**Tmem254 (Transmembrane protein 254) in Rattus norvegicus**

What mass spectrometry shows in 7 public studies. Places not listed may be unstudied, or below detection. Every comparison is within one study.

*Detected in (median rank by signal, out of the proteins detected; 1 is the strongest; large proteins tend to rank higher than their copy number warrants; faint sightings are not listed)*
- RCS cells — rank 1800 of 3400 (1 study)
- trigeminal ganglion — rank 2400 of 4800 (1 study)
- oligodendrocyte precursor cells — rank 2300 of 3400 (1 study)
- INS-1E cells — rank 4400 of 10000 (1 study)
- spinal cord — rank 3300 of 4900 (3 studies, 2100 to 3900)

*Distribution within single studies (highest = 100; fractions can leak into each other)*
- fractions of INS-1E cells: membranes 100, whole 47, nucleus 18

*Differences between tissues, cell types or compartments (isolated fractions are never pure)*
- Rattus norvegicus INS-1E cells | nucleus vs total lysate | 2.6-fold lower (n=3)